== PF3D7_1351400 – 60S ribosomal protein L17, putative, Plasmodium falciparum ==

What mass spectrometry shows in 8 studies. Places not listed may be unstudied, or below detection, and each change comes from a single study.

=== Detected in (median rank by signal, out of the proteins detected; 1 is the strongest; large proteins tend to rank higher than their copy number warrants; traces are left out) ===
- gametocytes | rank 82 of 4300 (1 study)
- asexual blood stage (Plasmodium falciparum with Homo sapiens) | rank 160 of 5900 (1 study)
- cultured cells | rank 160 of 3500 (3 studies, 62 to 200)
- cultured cells (Plasmodium falciparum with Homo sapiens) | rank 510 of 2500 (1 study)
- stage V gametocytes | rank 500 of 2300 (1 study)

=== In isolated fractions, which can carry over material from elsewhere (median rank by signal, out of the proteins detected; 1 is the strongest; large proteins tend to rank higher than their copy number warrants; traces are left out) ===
- gametocytes, 45-60% sucrose fraction | rank 430 of 1700 (1 study)

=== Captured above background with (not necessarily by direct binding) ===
- anti-HA immunoprecipitates from Plasmodium falciparum DiCre clone II3 parasites in human erythrocytes at 16 h post-invasion; PfAP2-P-3HA pull-down vs control pull-down: 2.2x (n=3)